# Danio rerio ncor2 (Nuclear receptor corepressor 2) [A0A8M6Z7M5]

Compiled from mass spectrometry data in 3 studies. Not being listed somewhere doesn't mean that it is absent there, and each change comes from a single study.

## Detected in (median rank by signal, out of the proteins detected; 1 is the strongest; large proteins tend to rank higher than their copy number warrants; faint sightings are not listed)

  larval trunk — #540 of 5700 (1 study)
  embryo — #3800 of 7700 (1 study)
  PAC2 cells — #3800 of 6400 (1 study)